ISY1-splicing factor homolog (rab43), Danio rerio

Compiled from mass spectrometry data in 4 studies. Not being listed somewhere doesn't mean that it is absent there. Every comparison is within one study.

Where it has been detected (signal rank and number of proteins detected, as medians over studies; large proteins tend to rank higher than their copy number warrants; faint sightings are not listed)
liver; no. 2000 of 5200 (1 study)
larva; no. 3200 of 6000 (1 study)
embryo; no. 4300 of 7700 (1 study)
PAC2 cells; no. 4200 of 6400 (1 study)